BT_2747 (3-deoxy-D-manno-octulosonic acid transferase) in Bacteroides thetaiotaomicron

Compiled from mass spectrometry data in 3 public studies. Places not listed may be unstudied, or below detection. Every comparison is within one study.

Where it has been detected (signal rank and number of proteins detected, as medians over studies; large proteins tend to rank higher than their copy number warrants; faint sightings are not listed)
- cultured cells: #1100 of 2100 (2 studies, 1100 to 1200)
- cultured cells (Bacteroides thetaiotaomicron with Agathobacter rectalis): #1200 of 2000 (1 study)

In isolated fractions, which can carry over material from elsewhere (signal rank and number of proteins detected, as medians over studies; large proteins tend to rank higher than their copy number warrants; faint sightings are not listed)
- cultured cells, membranes: #200 of 3200 (1 study)